== Zinc finger protein 865 (Znf865), Mus musculus ==

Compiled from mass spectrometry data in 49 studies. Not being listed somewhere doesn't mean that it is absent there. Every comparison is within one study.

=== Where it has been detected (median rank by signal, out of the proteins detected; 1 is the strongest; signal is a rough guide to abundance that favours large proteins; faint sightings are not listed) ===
* naive CD4+ T cells — no. 1900 of 4500 (1 study)
* primary neurons — no. 3200 of 9200 (1 study)
* spinal cord stem cell cultures — no. 2400 of 4900 (1 study)
* bone marrow inflammatory monocytes — no. 2900 of 6700 (1 study)
* Th2 cells — no. 3000 of 7100 (1 study)
* blood myeloid cells — no. 3100 of 6000 (1 study)
* preMegE bone marrow progenitors — no. 2700 of 4200 (1 study)
* MIN6 cells — no. 3900 of 8300 (1 study)
* B cells — no. 2900 of 4700 (2 studies, 1900 to 4000)
* naive CD8+ T cells — no. 2900 of 4700 (2 studies, 2600 to 3200)
* Th17 cells — no. 3500 of 6000 (1 study)
* T cells — no. 3200 of 5100 (2 studies, 2700 to 3800)
* E0771 cells — no. 3600 of 6000 (1 study)
* NSC-34 cells — no. 3600 of 6300 (1 study)
* kidney glomerulus — no. 4400 of 8800 (1 study)
* activated B cells — no. 4200 of 7800 (2 studies, 3800 to 4700)
* spleen — no. 4500 of 8300 (2 studies, 3800 to 5200)
* hepatoma cells — no. 4600 of 8600 (1 study)
* CD4+ T cells — no. 4200 of 7100 (5 studies, 2100 to 4900)
* blood progenitor cells — no. 4700 of 8300 (1 study)
* CD8+ T cells — no. 4400 of 6900 (5 studies, 2000 to 4600)
* microglia — no. 4600 of 7200 (2 studies, 4500 to 4600)
* anterior presomitic mesoderm — no. 4700 of 7500 (1 study)
* Neuro-2a cells — no. 4800 of 7200 (2 studies, 4700 to 4900)
* somites — no. 4900 of 7500 (1 study)
* thymus — no. 5100 of 8000 (1 study)
* IMG microglial cells — no. 4900 of 7300 (1 study)
* spinal cord macrophages — no. 5300 of 8400 (1 study)
* kidney — no. 5100 of 7500 (2 studies, 4700 to 5500)
* posterior presomitic mesoderm — no. 5100 of 7400 (1 study)

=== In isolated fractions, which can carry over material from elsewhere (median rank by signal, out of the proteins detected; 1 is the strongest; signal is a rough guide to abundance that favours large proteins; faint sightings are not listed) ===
* pluripotent stem cells, chromatin — no. 1600 of 5600 (1 study)

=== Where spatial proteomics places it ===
* nucleus — liver

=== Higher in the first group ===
* primary B cells from mouse lymph nodes; MYCi361 vs untreated, both activated: 2.2-fold (n=3)
* mouse Hepa1-6 hepatoma cells; 6-AN/Cys@ZIF-8 (24 h) vs untreated: 2-fold (n=4)
* kidney of C57BL/6J mice; 4 weeks vs 1 week of age: 1.9-fold (n=10)
* liver of C57BL/6J mice; 4 weeks vs 1 week of age: 1.8-fold (n=10)

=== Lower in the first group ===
* primary B cells from mouse lymph nodes, activated in culture; LPS + IL-4 stimulation vs naive: 3-fold (n=3)
* primary B cells from mouse lymph nodes; activated vs naive: 3.9-fold (n=3)
* CD19+ B cells sorted from lymph nodes of adult C57BL/6 mice; LPS and IL-4 (24 h) vs naive: 1.8-fold (n=3)
* B cells purified from lymph nodes of adult C57BL/6 mice; anti-IgM (40 h) vs naive: 4.1-fold (n=3)
* B cells purified from lymph nodes of adult C57BL/6 mice; anti-IgM + anti-CD40 (40 h) vs naive: 3.4-fold (n=3)
* B cells purified from lymph nodes of adult C57BL/6 mice; anti-IgM + anti-CD40 + IL-4 (40 h) vs naive: 3-fold (n=3)
* B cells purified from lymph nodes of adult C57BL/6 mice; anti-IgM + IL-4 (40 h) vs naive: 2.2-fold (n=3)
* CD8+ T cells from wild-type mice; CD3/CD28 stimulation for 48 h vs not stimulated, Foxk1 knockout: 2.4-fold (n=4)
* EpCAM+ colonic epithelial cells sorted from distal colon of C57BL/6 mice; wild-type C. rodentium-attached cells (6 dpi) vs uninfected: 1.4-fold (n=3)
* EpCAM+ colonic epithelial cells sorted from distal colon of C57BL/6 mice; C. rodentium-attached vs non-attached cells, wild-type infection at 6 dpi: 1.5-fold (n=3)
* cultured primary mouse mast cells; IgE and IL-4 vs untreated: 1.9-fold (n=4)

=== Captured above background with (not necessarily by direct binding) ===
* anti-HA pull-downs from mouse B3 pre-B cells; HA-IKZF1 wild-type pull-down vs control cells pull-down: quantified only in IKZF1 wild type (n=3)
* mitotic lysate pellet of metaphase-arrested mouse E14Tg2a embryonic stem cells; flow-sorted mitotic chromosomes vs mitotic lysate pellet: 4.1-fold (n=3)
* anti-PROX1 and control IgG chromatin pull-downs from crosslinked nuclear extracts of liver of adult C57BL/6N mice; PROX1 pull-down vs control IgG: quantified only in PROX1 (n=4)

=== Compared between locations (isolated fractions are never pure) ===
* mouse neural stem cells; nucleus vs cytosol: 1.8-fold lower (n=4)
* Mus musculus; preCFU-E vs preMegE, both wild type: 1.7-fold lower (n=3)